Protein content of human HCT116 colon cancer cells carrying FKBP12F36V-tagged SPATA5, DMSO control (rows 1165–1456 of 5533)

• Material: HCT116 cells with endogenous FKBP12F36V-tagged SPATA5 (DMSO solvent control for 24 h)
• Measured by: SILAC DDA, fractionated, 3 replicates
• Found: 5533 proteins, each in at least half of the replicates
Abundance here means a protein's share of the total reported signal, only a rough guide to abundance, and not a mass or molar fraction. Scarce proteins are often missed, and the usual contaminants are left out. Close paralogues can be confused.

| rank | gene name | accession | protein | amount (%) | found in |
| --- | --- | --- | --- | --- | --- |
| 1165 | EPPK1 | P58107 | Epiplakin | 0.015 | 3/3 |
| 1166 | FKBP5 | Q13451 | Peptidyl-prolyl cis-trans isomerase FKBP5 | 0.015 | 3/3 |
| 1167 | UQCRQ | O14949 | Cytochrome b-c1 complex subunit 8 | 0.015 | 3/3 |
| 1168 | NUP153 | P49790 | Nuclear pore complex protein Nup153 | 0.015 | 3/3 |
| 1169 | CLTB | P09497 | Clathrin light chain B | 0.015 | 3/3 |
| 1170 | PTGES2 | Q9H7Z7 | Prostaglandin E synthase 2 | 0.015 | 3/3 |
| 1171 | PPP1R12A | O14974 | Protein phosphatase 1 regulatory subunit 12A | 0.015 | 3/3 |
| 1172 | HSPA4L | O95757 | Heat shock 70 kDa protein 4L | 0.015 | 3/3 |
| 1173 | TOMM5 | Q8N4H5 | Mitochondrial import receptor subunit TOM5 homolog | 0.015 | 3/3 |
| 1174 | SUCLG1 | P53597 | Succinate--CoA ligase [ADP/GDP-forming] subunit alpha, mitochondrial | 0.015 | 3/3 |
| 1175 | GAPVD1 | Q14C86 | GTPase-activating protein and VPS9 domain-containing protein 1 | 0.015 | 3/3 |
| 1176 | COPE | O14579 | Coatomer subunit epsilon | 0.015 | 3/3 |
| 1177 | NMT1 | P30419 | Glycylpeptide N-tetradecanoyltransferase 1 | 0.015 | 3/3 |
| 1178 | SCP2 | P22307 | Sterol carrier protein 2 | 0.015 | 3/3 |
| 1179 | MSH6 | P52701 | DNA mismatch repair protein Msh6 | 0.015 | 3/3 |
| 1180 | MCMBP | Q9BTE3 | Mini-chromosome maintenance complex-binding protein | 0.015 | 3/3 |
| 1181 | USP39 | Q53GS9 | Ubiquitin carboxyl-terminal hydrolase 39 | 0.015 | 3/3 |
| 1182 | HDGFL2 | Q7Z4V5 | Hepatoma-derived growth factor-related protein 2 | 0.015 | 3/3 |
| 1183 | BMS1 | Q14692 | Ribosome biogenesis protein BMS1 homolog | 0.015 | 3/3 |
| 1184 | DSTN | P60981 | Destrin | 0.015 | 3/3 |
| 1185 | MYO1B | O43795 | Unconventional myosin-Ib | 0.015 | 3/3 |
| 1186 | ATP5F1D | P30049 | ATP synthase F(1) complex subunit delta, mitochondrial | 0.015 | 3/3 |
| 1187 | PGM3 | O95394 | Phosphoacetylglucosamine mutase | 0.015 | 3/3 |
| 1188 | CHMP4B | Q9H444 | Charged multivesicular body protein 4b | 0.015 | 3/3 |
| 1189 | TMED9 | Q9BVK6 | Transmembrane emp24 domain-containing protein 9 | 0.014 | 3/3 |
| 1190 | PPP1CC | P36873 | Serine/threonine-protein phosphatase PP1-gamma catalytic subunit | 0.014 | 3/3 |
| 1191 | CUL4B | Q13620 | Cullin-4B | 0.014 | 3/3 |
| 1192 | PSMD14 | O00487 | 26S proteasome non-ATPase regulatory subunit 14 | 0.014 | 3/3 |
| 1193 | GNL1 | P36915 | Guanine nucleotide-binding protein-like 1 | 0.014 | 3/3 |
| 1194 | PPP3CA | Q08209 | Protein phosphatase 3 catalytic subunit alpha | 0.014 | 3/3 |
| 1195 | PAF1 | Q8N7H5 | RNA polymerase II-associated factor 1 homolog | 0.014 | 3/3 |
| 1196 | EEF1E1 | O43324 | Eukaryotic translation elongation factor 1 epsilon-1 | 0.014 | 3/3 |
| 1197 | DNAJC9 | Q8WXX5 | DnaJ homolog subfamily C member 9 | 0.014 | 3/3 |
| 1198 | IK | Q13123 | Protein Red | 0.014 | 3/3 |
| 1199 | MRPL15 | Q9P015 | Large ribosomal subunit protein uL15m | 0.014 | 3/3 |
| 1200 | CNPY2 | Q9Y2B0 | Protein canopy homolog 2 | 0.014 | 3/3 |
| 1201 | SNRNP40 | Q96DI7 | U5 small nuclear ribonucleoprotein 40 kDa protein | 0.014 | 3/3 |
| 1202 | GOLGB1 | Q14789 | Golgin subfamily B member 1 | 0.014 | 3/3 |
| 1203 | RPA2 | P15927 | Replication protein A 32 kDa subunit | 0.014 | 3/3 |
| 1204 | RO60 | P10155 | RNA-binding protein RO60 | 0.014 | 3/3 |
| 1205 | CPT1A | P50416 | Carnitine O-palmitoyltransferase 1, liver isoform | 0.014 | 3/3 |
| 1206 | NAXE | Q8NCW5 | NAD(P)H-hydrate epimerase | 0.014 | 3/3 |
| 1207 | PNP | P00491 | Purine nucleoside phosphorylase | 0.014 | 3/3 |
| 1208 | TCF25 | Q9BQ70 | Ribosome quality control complex subunit TCF25 | 0.014 | 3/3 |
| 1209 | CARM1 | Q86X55 | Histone-arginine methyltransferase CARM1 | 0.014 | 3/3 |
| 1210 | NUP133 | Q8WUM0 | Nuclear pore complex protein Nup133 | 0.014 | 3/3 |
| 1211 | GTF2I | P78347 | General transcription factor II-I | 0.014 | 3/3 |
| 1212 | PSMB4 | P28070 | Proteasome subunit beta type-4 | 0.014 | 3/3 |
| 1213 | NUP54 | Q7Z3B4 | Nucleoporin p54 | 0.014 | 3/3 |
| 1214 | FAM162A | Q96A26 | Protein FAM162A | 0.014 | 3/3 |
| 1215 | AGK | Q53H12 | Acylglycerol kinase, mitochondrial | 0.014 | 3/3 |
| 1216 | PPP5C | P53041 | Serine/threonine-protein phosphatase 5 | 0.014 | 3/3 |
| 1217 | GRWD1 | Q9BQ67 | Glutamate-rich WD repeat-containing protein 1 | 0.014 | 3/3 |
| 1218 | ACP1 | P24666 | Low molecular weight phosphotyrosine protein phosphatase | 0.014 | 3/3 |
| 1219 | EDF1 | O60869 | Endothelial differentiation-related factor 1 | 0.014 | 3/3 |
| 1220 | AP3S1 | Q92572 | AP-3 complex subunit sigma-1 | 0.014 | 3/3 |
| 1221 | USP14 | P54578 | Ubiquitin carboxyl-terminal hydrolase 14 | 0.014 | 3/3 |
| 1222 | ZNF207 | O43670 | BUB3-interacting and GLEBS motif-containing protein ZNF207 | 0.014 | 3/3 |
| 1223 | PSMB6 | P28072 | Proteasome subunit beta type-6 | 0.014 | 3/3 |
| 1224 | ABCF1 | Q8NE71 | ATP-binding cassette sub-family F member 1 | 0.014 | 3/3 |
| 1225 | UBXN1 | Q04323 | UBX domain-containing protein 1 | 0.014 | 3/3 |
| 1226 | PGLS | O95336 | 6-phosphogluconolactonase | 0.014 | 3/3 |
| 1227 | FLII | Q13045 | Protein flightless-1 homolog | 0.014 | 3/3 |
| 1228 | AARSD1 | Q9BTE6 | Alanyl-tRNA editing protein Aarsd1 | 0.014 | 3/3 |
| 1229 | SRP54 | P61011 | Signal recognition particle subunit SRP54 | 0.014 | 3/3 |
| 1230 | MRPL11 | Q9Y3B7 | Large ribosomal subunit protein uL11m | 0.014 | 3/3 |
| 1231 | NDUFA5 | Q16718 | NADH dehydrogenase [ubiquinone] 1 alpha subcomplex subunit 5 | 0.014 | 3/3 |
| 1232 | MANF | P55145 | Mesencephalic astrocyte-derived neurotrophic factor | 0.014 | 3/3 |
| 1233 | NDUFS2 | O75306 | NADH dehydrogenase [ubiquinone] iron-sulfur protein 2, mitochondrial | 0.014 | 3/3 |
| 1234 | UBA2 | Q9UBT2 | SUMO-activating enzyme subunit 2 | 0.014 | 3/3 |
| 1235 | POLR1C | O15160 | DNA-directed RNA polymerases I and III subunit RPAC1 | 0.014 | 3/3 |
| 1236 | SCRN1 | Q12765 | Secernin-1 | 0.014 | 3/3 |
| 1237 | RFC2 | P35250 | Replication factor C subunit 2 | 0.014 | 3/3 |
| 1238 | DYNLL2 | Q96FJ2 | Dynein light chain 2, cytoplasmic | 0.014 | 3/3 |
| 1239 | RAB5C | P51148 | Ras-related protein Rab-5C | 0.014 | 3/3 |
| 1240 | GNG12 | Q9UBI6 | Guanine nucleotide-binding protein G(I)/G(S)/G(O) subunit gamma-12 | 0.014 | 3/3 |
| 1241 | IDH2 | P48735 | Isocitrate dehydrogenase [NADP], mitochondrial | 0.014 | 3/3 |
| 1242 | POLDIP3 | Q9BY77 | Polymerase delta-interacting protein 3 | 0.014 | 3/3 |
| 1243 | ATP5F1C | P36542 | ATP synthase F(1) complex subunit gamma, mitochondrial | 0.014 | 3/3 |
| 1244 | TRIM4 | Q9C037 | E3 ubiquitin-protein ligase TRIM4 | 0.014 | 3/3 |
| 1245 | ENOPH1 | Q9UHY7 | Enolase-phosphatase E1 | 0.014 | 3/3 |
| 1246 | MRPS35 | P82673 | Small ribosomal subunit protein mS35 | 0.014 | 3/3 |
| 1247 | MAOB | P27338 | Amine oxidase [flavin-containing] B | 0.014 | 3/3 |
| 1248 | PPME1 | Q9Y570 | Protein phosphatase methylesterase 1 | 0.014 | 3/3 |
| 1249 | ACTR2 | P61160 | Actin-related protein 2 | 0.014 | 3/3 |
| 1250 | PRKAR2A | P13861 | cAMP-dependent protein kinase type II-alpha regulatory subunit | 0.014 | 3/3 |
| 1251 | NDUFV1 | P49821 | NADH dehydrogenase [ubiquinone] flavoprotein 1, mitochondrial | 0.014 | 3/3 |
| 1252 | KLC2 | Q9H0B6 | Kinesin light chain 2 | 0.014 | 3/3 |
| 1253 | POLR2A | P24928 | DNA-directed RNA polymerase II subunit RPB1 | 0.014 | 3/3 |
| 1254 | PITPNB | P48739 | Phosphatidylinositol transfer protein beta isoform | 0.014 | 3/3 |
| 1255 | UBE2H | P62256 | Ubiquitin-conjugating enzyme E2 H | 0.014 | 3/3 |
| 1256 | MRPL38 | Q96DV4 | Large ribosomal subunit protein mL38 | 0.014 | 3/3 |
| 1257 | WDR46 | O15213 | WD repeat-containing protein 46 | 0.014 | 3/3 |
| 1258 | TECR | Q9NZ01 | Very-long-chain enoyl-CoA reductase | 0.013 | 3/3 |
| 1259 | MRPS31 | Q92665 | Small ribosomal subunit protein mS31 | 0.013 | 3/3 |
| 1260 | SEC31A | O94979 | Protein transport protein Sec31A | 0.013 | 3/3 |
| 1261 | LSM4 | Q9Y4Z0 | U6 snRNA-associated Sm-like protein LSm4 | 0.013 | 3/3 |
| 1262 | PSMB3 | P49720 | Proteasome subunit beta type-3 | 0.013 | 3/3 |
| 1263 | S100A2 | P29034 | Protein S100-A2 | 0.013 | 3/3 |
| 1264 | RBBP6 | Q7Z6E9 | E3 ubiquitin-protein ligase RBBP6 | 0.013 | 3/3 |
| 1265 | YLPM1 | P49750 | YLP motif-containing protein 1 | 0.013 | 3/3 |
| 1266 | SERPINB6 | P35237 | Serpin B6 | 0.013 | 3/3 |
| 1267 | ETHE1 | O95571 | Persulfide dioxygenase ETHE1, mitochondrial | 0.013 | 3/3 |
| 1268 | GAA | P10253 | Lysosomal alpha-glucosidase | 0.013 | 3/3 |
| 1269 | RPRD1A | Q96P16 | Regulation of nuclear pre-mRNA domain-containing protein 1A | 0.013 | 3/3 |
| 1270 | SYMPK | Q92797 | Symplekin | 0.013 | 3/3 |
| 1271 | SERPINB1 | P30740 | Leukocyte elastase inhibitor | 0.013 | 3/3 |
| 1272 | ATP6V1B2 | P21281 | V-type proton ATPase subunit B, brain isoform | 0.013 | 3/3 |
| 1273 | SNX5 | Q9Y5X3 | Sorting nexin-5 | 0.013 | 3/3 |
| 1274 | TUBB4A | P04350 | Tubulin beta-4A chain | 0.013 | 3/3 |
| 1275 | DECR1 | Q16698 | 2,4-dienoyl-CoA reductase [(3E)-enoyl-CoA-producing], mitochondrial | 0.013 | 3/3 |
| 1276 | SSR4 | P51571 | Translocon-associated protein subunit delta | 0.013 | 3/3 |
| 1277 | TBRG4 | Q969Z0 | FAST kinase domain-containing protein 4 | 0.013 | 3/3 |
| 1278 | HGS | O14964 | Hepatocyte growth factor-regulated tyrosine kinase substrate | 0.013 | 3/3 |
| 1279 | PGM2 | Q96G03 | Phosphopentomutase | 0.013 | 3/3 |
| 1280 | CD2AP | Q9Y5K6 | CD2-associated protein | 0.013 | 3/3 |
| 1281 | TWF1 | Q12792 | Twinfilin-1 | 0.013 | 3/3 |
| 1282 | TUBA4A | P68366 | Tubulin alpha-4A chain | 0.013 | 3/3 |
| 1283 | KPNA4 | O00629 | Importin subunit alpha-3 | 0.013 | 3/3 |
| 1284 | GALK1 | P51570 | Galactokinase | 0.013 | 3/3 |
| 1285 | CTPS1 | P17812 | CTP synthase 1 | 0.013 | 3/3 |
| 1286 | CCDC6 | Q16204 | Coiled-coil domain-containing protein 6 | 0.013 | 3/3 |
| 1287 | OGDH | Q02218 | 2-oxoglutarate dehydrogenase complex component E1 | 0.013 | 3/3 |
| 1288 | POP1 | Q99575 | Ribonucleases P/MRP protein subunit POP1 | 0.013 | 3/3 |
| 1289 | ATP6V1E1 | P36543 | V-type proton ATPase subunit E 1 | 0.013 | 3/3 |
| 1290 | ACADM | P11310 | Medium-chain specific acyl-CoA dehydrogenase, mitochondrial | 0.013 | 3/3 |
| 1291 | UBE2O | Q9C0C9 | (E3-independent) E2 ubiquitin-conjugating enzyme | 0.013 | 3/3 |
| 1292 | SOD1 | P00441 | Superoxide dismutase [Cu-Zn] | 0.013 | 3/3 |
| 1293 | PCNP | Q8WW12 | PEST proteolytic signal-containing nuclear protein | 0.013 | 3/3 |
| 1294 | USP11 | P51784 | Ubiquitin carboxyl-terminal hydrolase 11 | 0.013 | 3/3 |
| 1295 | SARS2 | Q9NP81 | Serine--tRNA ligase, mitochondrial | 0.013 | 3/3 |
| 1296 | CHMP4A | E9PQI5 | Charged multivesicular body protein 4A | 0.013 | 3/3 |
| 1297 | COX7A2 | P14406 | Cytochrome c oxidase subunit 7A2, mitochondrial | 0.013 | 3/3 |
| 1298 | S100A14 | Q9HCY8 | Protein S100-A14 | 0.013 | 3/3 |
| 1299 | KPNA3 | O00505 | Importin subunit alpha-4 | 0.013 | 3/3 |
| 1300 | NOP14 | P78316 | Nucleolar protein 14 | 0.013 | 3/3 |
| 1301 | PXN | P49023 | Paxillin | 0.013 | 3/3 |
| 1302 | NOC4L | Q9BVI4 | Nucleolar complex protein 4 homolog | 0.013 | 3/3 |
| 1303 | CDH3 | P22223 | Cadherin-3 | 0.013 | 3/3 |
| 1304 | ABRACL | Q9P1F3 | Costars family protein ABRACL | 0.013 | 3/3 |
| 1305 | GORASP2 | Q9H8Y8 | Golgi reassembly-stacking protein 2 | 0.013 | 3/3 |
| 1306 | F11R | Q9Y624 | Junctional adhesion molecule A | 0.013 | 3/3 |
| 1307 | STAT1 | P42224 | Signal transducer and activator of transcription 1-alpha/beta | 0.013 | 3/3 |
| 1308 | ATP6V1C1 | P21283 | V-type proton ATPase subunit C 1 | 0.012 | 3/3 |
| 1309 | NDUFA4 | O00483 | Cytochrome c oxidase subunit NDUFA4 | 0.012 | 3/3 |
| 1310 | ERO1A | Q96HE7 | ERO1-like protein alpha | 0.012 | 3/3 |
| 1311 | RBM3 | P98179 | RNA-binding protein 3 | 0.012 | 3/3 |
| 1312 | PUM3 | Q15397 | Pumilio homolog 3 | 0.012 | 3/3 |
| 1313 | NFKB2 | Q00653 | Nuclear factor NF-kappa-B p100 subunit | 0.012 | 3/3 |
| 1314 | SRPRB | Q9Y5M8 | Signal recognition particle receptor subunit beta | 0.012 | 3/3 |
| 1315 | HMBS | P08397 | Porphobilinogen deaminase | 0.012 | 3/3 |
| 1316 | CNOT1 | A5YKK6 | CCR4-NOT transcription complex subunit 1 | 0.012 | 3/3 |
| 1317 | VBP1 | P61758 | Prefoldin subunit 3 | 0.012 | 3/3 |
| 1318 | NDUFA13 | Q9P0J0 | NADH dehydrogenase [ubiquinone] 1 alpha subcomplex subunit 13 | 0.012 | 3/3 |
| 1319 | GLRX3 | O76003 | Glutaredoxin-3 | 0.012 | 3/3 |
| 1320 | MAT2B | Q9NZL9 | Methionine adenosyltransferase 2 subunit beta | 0.012 | 3/3 |
| 1321 | ACOT9 | Q9Y305 | Acyl-coenzyme A thioesterase 9, mitochondrial | 0.012 | 3/3 |
| 1322 | SEC13 | P55735 | Protein SEC13 homolog | 0.012 | 3/3 |
| 1323 | UQCRB | P14927 | Cytochrome b-c1 complex subunit 7 | 0.012 | 3/3 |
| 1324 | MPST | P25325 | 3-mercaptopyruvate sulfurtransferase | 0.012 | 3/3 |
| 1325 | CBX5 | P45973 | Chromobox protein homolog 5 | 0.012 | 3/3 |
| 1326 | RBM12B | Q8IXT5 | RNA-binding protein 12B | 0.012 | 3/3 |
| 1327 | MIX23 | Q4VC31 | Protein MIX23 | 0.012 | 3/3 |
| 1328 | COPS3 | Q9UNS2 | COP9 signalosome complex subunit 3 | 0.012 | 3/3 |
| 1329 | MRPL39 | Q9NYK5 | Large ribosomal subunit protein mL39 | 0.012 | 3/3 |
| 1330 | POLA1 | P09884 | DNA polymerase alpha catalytic subunit | 0.012 | 3/3 |
| 1331 | MAP2K1 | Q02750 | Dual specificity mitogen-activated protein kinase kinase 1 | 0.012 | 3/3 |
| 1332 | BOLA2 | Q9H3K6 | BolA-like protein 2 | 0.012 | 3/3 |
| 1333 | ECH1 | Q13011 | Delta(3,5)-Delta(2,4)-dienoyl-CoA isomerase, mitochondrial | 0.012 | 3/3 |
| 1334 | LARP4B | Q92615 | La-related protein 4B | 0.012 | 3/3 |
| 1335 | TPP1 | O14773 | Tripeptidyl-peptidase 1 | 0.012 | 3/3 |
| 1336 | ENO2 | P09104 | Gamma-enolase | 0.012 | 3/3 |
| 1337 | GIPC1 | O14908 | PDZ domain-containing protein GIPC1 | 0.012 | 3/3 |
| 1338 | AP3B1 | O00203 | AP-3 complex subunit beta-1 | 0.012 | 3/3 |
| 1339 | TBCB | Q99426 | Tubulin-folding cofactor B | 0.012 | 3/3 |
| 1340 | ATL3 | Q6DD88 | Atlastin-3 | 0.012 | 3/3 |
| 1341 | MBNL1 | Q9NR56 | Muscleblind-like protein 1 | 0.012 | 3/3 |
| 1342 | MRRF | Q96E11 | Ribosome-recycling factor, mitochondrial | 0.012 | 3/3 |
| 1343 | NOP16 | Q9Y3C1 | Nucleolar protein 16 | 0.012 | 3/3 |
| 1344 | HIBCH | Q6NVY1 | 3-hydroxyisobutyryl-CoA hydrolase, mitochondrial | 0.012 | 3/3 |
| 1345 | TBL2 | Q9Y4P3 | Transducin beta-like protein 2 | 0.012 | 3/3 |
| 1346 | MAP7 | Q14244 | Ensconsin | 0.012 | 3/3 |
| 1347 | PDXK | O00764 | Pyridoxal kinase | 0.012 | 3/3 |
| 1348 | PDCD6 | O75340 | Programmed cell death protein 6 | 0.012 | 3/3 |
| 1349 | PPP1R9B | Q96SB3 | Neurabin-2 | 0.012 | 3/3 |
| 1350 | CYB5B | O43169 | Cytochrome b5 type B | 0.012 | 3/3 |
| 1351 | PDE12 | Q6L8Q7 | 2',5'-phosphodiesterase 12 | 0.012 | 3/3 |
| 1352 | CDCP1 | Q9H5V8 | CUB domain-containing protein 1 | 0.012 | 3/3 |
| 1353 | PGP | A6NDG6 | Glycerol-3-phosphate phosphatase | 0.012 | 3/3 |
| 1354 | ARFIP1 | P53367 | Arfaptin-1 | 0.012 | 3/3 |
| 1355 | MYO1E | Q12965 | Unconventional myosin-Ie | 0.012 | 3/3 |
| 1356 | H2AC21 | Q8IUE6 | Histone H2A type 2-B | 0.012 | 3/3 |
| 1357 | TSNAX | Q99598 | Translin-associated protein X | 0.012 | 3/3 |
| 1358 | UGGT1 | Q9NYU2 | UDP-glucose:glycoprotein glucosyltransferase 1 | 0.012 | 3/3 |
| 1359 | SUPT6H | Q7KZ85 | Transcription elongation factor SPT6 | 0.012 | 3/3 |
| 1360 | FAM50A | Q14320 | Protein FAM50A | 0.012 | 3/3 |
| 1361 | EVPL | Q92817 | Envoplakin | 0.012 | 3/3 |
| 1362 | CSTF2 | P33240 | Cleavage stimulation factor subunit 2 | 0.012 | 3/3 |
| 1363 | CTSB | P07858 | Cathepsin B | 0.012 | 3/3 |
| 1364 | LGALS3BP | Q08380 | Galectin-3-binding protein | 0.012 | 3/3 |
| 1365 | H1-10 | Q92522 | Histone H1.10 | 0.012 | 3/3 |
| 1366 | STT3A | P46977 | Dolichyl-diphosphooligosaccharide--protein glycosyltransferase subunit STT3A | 0.012 | 3/3 |
| 1367 | WDR12 | Q9GZL7 | Ribosome biogenesis protein WDR12 | 0.012 | 3/3 |
| 1368 | SEC61A1 | P61619 | Protein transport protein Sec61 subunit alpha isoform 1 | 0.012 | 3/3 |
| 1369 | UBTF | E9PKP7 | Nucleolar transcription factor 1 | 0.012 | 3/3 |
| 1370 | SUCLA2 | Q9P2R7 | Succinate--CoA ligase [ADP-forming] subunit beta, mitochondrial | 0.012 | 3/3 |
| 1371 | HIP1R | O75146 | Huntingtin-interacting protein 1-related protein | 0.011 | 3/3 |
| 1372 | SUPT5H | O00267 | Transcription elongation factor SPT5 | 0.011 | 3/3 |
| 1373 | MACF1 | Q9UPN3 | Microtubule-actin cross-linking factor 1, isoforms 1/2/3/4/5 | 0.011 | 3/3 |
| 1374 | ARMT1 | Q9H993 | Damage-control phosphatase ARMT1 | 0.011 | 3/3 |
| 1375 | CLPTM1 | O96005 | Putative lipid scramblase CLPTM1 | 0.011 | 3/3 |
| 1376 | GMFB | P60983 | Glia maturation factor beta | 0.011 | 3/3 |
| 1377 | MRPS34 | P82930 | Small ribosomal subunit protein mS34 | 0.011 | 3/3 |
| 1378 | ESYT2 | A0FGR8 | Extended synaptotagmin-2 | 0.011 | 3/3 |
| 1379 | HUWE1 | Q7Z6Z7 | E3 ubiquitin-protein ligase HUWE1 | 0.011 | 3/3 |
| 1380 | RPL22 | P35268 | Large ribosomal subunit protein eL22 | 0.011 | 3/3 |
| 1381 | HEXIM1 | O94992 | Protein HEXIM1 | 0.011 | 3/3 |
| 1382 | VPS29 | Q9UBQ0 | Vacuolar protein sorting-associated protein 29 | 0.011 | 3/3 |
| 1383 | NXN | Q6DKJ4 | Nucleoredoxin | 0.011 | 3/3 |
| 1384 | ILKAP | Q9H0C8 | Integrin-linked kinase-associated serine/threonine phosphatase 2C | 0.011 | 3/3 |
| 1385 | TSG101 | Q99816 | Tumor susceptibility gene 101 protein | 0.011 | 3/3 |
| 1386 | UTP15 | Q8TED0 | U3 small nucleolar RNA-associated protein 15 homolog | 0.011 | 3/3 |
| 1387 | GLS | O94925 | Glutaminase kidney isoform, mitochondrial | 0.011 | 3/3 |
| 1388 | XPO5 | Q9HAV4 | Exportin-5 | 0.011 | 3/3 |
| 1389 | SLC25A1 | P53007 | Tricarboxylate transport protein, mitochondrial | 0.011 | 3/3 |
| 1390 | NOL6 | Q9H6R4 | Nucleolar protein 6 | 0.011 | 3/3 |
| 1391 | HPCAL1/HPCA | P37235 | Hippocalcin-like protein 1 | 0.011 | 3/3 |
| 1392 | UROD | P06132 | Uroporphyrinogen decarboxylase | 0.011 | 3/3 |
| 1393 | ITPA | Q9BY32 | Inosine triphosphate pyrophosphatase | 0.011 | 3/3 |
| 1394 | RNF20 | Q5VTR2 | E3 ubiquitin-protein ligase BRE1A | 0.011 | 3/3 |
| 1395 | RPF2 | Q9H7B2 | Ribosome production factor 2 homolog | 0.011 | 3/3 |
| 1396 | DCXR | Q7Z4W1 | L-xylulose reductase | 0.011 | 3/3 |
| 1397 | VAMP3 | Q15836 | Vesicle-associated membrane protein 3 | 0.011 | 3/3 |
| 1398 | ALCAM | Q13740 | CD166 antigen | 0.011 | 3/3 |
| 1399 | TBCD | Q9BTW9 | Tubulin-specific chaperone D | 0.011 | 3/3 |
| 1400 | NANS | Q9NR45 | N-acetylneuraminate-9-phosphate synthase | 0.011 | 3/3 |
| 1401 | ABHD11 | Q8NFV4 | sn-1-specific diacylglycerol lipase ABHD11 | 0.011 | 3/3 |
| 1402 | CHTOP | Q9Y3Y2 | Chromatin target of PRMT1 protein | 0.011 | 3/3 |
| 1403 | SNAP29 | O95721 | Synaptosomal-associated protein 29 | 0.011 | 3/3 |
| 1404 | NTMT1 | Q9BV86 | N-terminal Xaa-Pro-Lys N-methyltransferase 1 | 0.011 | 3/3 |
| 1405 | EGFR | P00533 | Epidermal growth factor receptor | 0.011 | 3/3 |
| 1406 | SMARCA4 | P51532 | SWI/SNF-related matrix-associated actin-dependent regulator of chromatin subfamily A member 4 | 0.011 | 3/3 |
| 1407 | POLR1G | O15446 | DNA-directed RNA polymerase I subunit RPA34 | 0.011 | 3/3 |
| 1408 | C11orf98 | E9PRG8 | Uncharacterized protein C11orf98 | 0.011 | 3/3 |
| 1409 | DNAJA3 | Q96EY1 | DnaJ homolog subfamily A member 3, mitochondrial | 0.011 | 3/3 |
| 1410 | SF3B6 | Q9Y3B4 | Splicing factor 3B subunit 6 | 0.011 | 3/3 |
| 1411 | DNPEP | Q9ULA0 | Aspartyl aminopeptidase | 0.011 | 3/3 |
| 1412 | PNPO | Q9NVS9 | Pyridoxine-5'-phosphate oxidase | 0.011 | 3/3 |
| 1413 | PPP2R2A | P63151 | Serine/threonine-protein phosphatase 2A 55 kDa regulatory subunit B alpha isoform | 0.011 | 3/3 |
| 1414 | HSD17B12 | Q53GQ0 | Very-long-chain 3-oxoacyl-CoA reductase | 0.011 | 3/3 |
| 1415 | PUS7 | Q96PZ0 | Pseudouridylate synthase 7 homolog | 0.011 | 3/3 |
| 1416 | STK24 | Q9Y6E0 | Serine/threonine-protein kinase 24 | 0.011 | 3/3 |
| 1417 | GSTK1 | Q9Y2Q3 | Glutathione S-transferase kappa 1 | 0.011 | 3/3 |
| 1418 | HYPK | Q9NX55 | Huntingtin-interacting protein K | 0.011 | 3/3 |
| 1419 | CHP1 | Q99653 | Calcineurin B homologous protein 1 | 0.011 | 3/3 |
| 1420 | MRPS7 | Q9Y2R9 | Small ribosomal subunit protein uS7m | 0.011 | 3/3 |
| 1421 | PSMD8 | P48556 | 26S proteasome non-ATPase regulatory subunit 8 | 0.011 | 3/3 |
| 1422 | CEP192 | Q8TEP8 | Centrosomal protein of 192 kDa | 0.011 | 2/3 |
| 1423 | NT5DC1 | Q5TFE4 | 5'-nucleotidase domain-containing protein 1 | 0.011 | 3/3 |
| 1424 | TIMM50 | Q3ZCQ8 | Mitochondrial import inner membrane translocase subunit TIM50 | 0.011 | 3/3 |
| 1425 | RPRD1B | Q9NQG5 | Regulation of nuclear pre-mRNA domain-containing protein 1B | 0.011 | 3/3 |
| 1426 | MSH2 | P43246 | DNA mismatch repair protein Msh2 | 0.011 | 3/3 |
| 1427 | KGD4 | P82909 | Alpha-ketoglutarate dehydrogenase component 4 | 0.011 | 3/3 |
| 1428 | CNP | P09543 | 2',3'-cyclic-nucleotide 3'-phosphodiesterase | 0.011 | 3/3 |
| 1429 | CIAO2B | Q9Y3D0 | Cytosolic iron-sulfur assembly component 2B | 0.011 | 3/3 |
| 1430 | RNPS1 | Q15287 | RNA-binding protein with serine-rich domain 1 | 0.011 | 3/3 |
| 1431 | OGA | O60502 | Protein O-GlcNAcase | 0.011 | 3/3 |
| 1432 | BPNT1 | O95861 | 3'(2'),5'-bisphosphate nucleotidase 1 | 0.01 | 3/3 |
| 1433 | SKIC8 | Q9GZS3 | Superkiller complex protein 8 | 0.01 | 3/3 |
| 1434 | RNMT | O43148 | mRNA cap guanine-N(7) methyltransferase | 0.01 | 3/3 |
| 1435 | LSM8 | O95777 | U6 snRNA-associated Sm-like protein LSm8 | 0.01 | 3/3 |
| 1436 | FKBP2 | P26885 | Peptidyl-prolyl cis-trans isomerase FKBP2 | 0.01 | 3/3 |
| 1437 | SDAD1 | Q9NVU7 | Protein SDA1 homolog | 0.01 | 3/3 |
| 1438 | PRPF31 | Q8WWY3 | U4/U6 small nuclear ribonucleoprotein Prp31 | 0.01 | 3/3 |
| 1439 | CDC73 | Q6P1J9 | Parafibromin | 0.01 | 3/3 |
| 1440 | CRKL | P46109 | Crk-like protein | 0.01 | 3/3 |
| 1441 | UTP4 | Q969X6 | U3 small nucleolar RNA-associated protein 4 homolog | 0.01 | 3/3 |
| 1442 | ARF4 | P18085 | ADP-ribosylation factor 4 | 0.01 | 3/3 |
| 1443 | GIGYF2 | Q6Y7W6 | GRB10-interacting GYF protein 2 | 0.01 | 3/3 |
| 1444 | TFG | Q92734 | Protein TFG | 0.01 | 3/3 |
| 1445 | PELP1 | Q8IZL8 | Proline-, glutamic acid- and leucine-rich protein 1 | 0.01 | 3/3 |
| 1446 | MRPS23 | Q9Y3D9 | Small ribosomal subunit protein mS23 | 0.01 | 3/3 |
| 1447 | TOR1AIP1 | Q5JTV8 | Torsin-1A-interacting protein 1 | 0.01 | 3/3 |
| 1448 | DYNC1LI1 | Q9Y6G9 | Cytoplasmic dynein 1 light intermediate chain 1 | 0.01 | 3/3 |
| 1449 | ZNF622 | Q969S3 | Cytoplasmic 60S subunit biogenesis factor ZNF622 | 0.01 | 3/3 |
| 1450 | THUMPD1 | Q9NXG2 | THUMP domain-containing protein 1 | 0.01 | 3/3 |
| 1451 | ATAD3B | Q5T9A4 | ATPase family AAA domain-containing protein 3B | 0.01 | 3/3 |
| 1452 | SNRPN/SNRPB | P63162 | Small nuclear ribonucleoprotein-associated protein N | 0.01 | 3/3 |
| 1453 | CDK12 | Q9NYV4 | Cyclin-dependent kinase 12 | 0.01 | 3/3 |
| 1454 | OXCT1 | P55809 | Succinyl-CoA:3-ketoacid coenzyme A transferase 1, mitochondrial | 0.01 | 3/3 |
| 1455 | TOMM22 | Q9NS69 | Mitochondrial import receptor subunit TOM22 homolog | 0.01 | 3/3 |
| 1456 | LMAN2 | Q12907 | Vesicular integral-membrane protein VIP36 | 0.01 | 3/3 |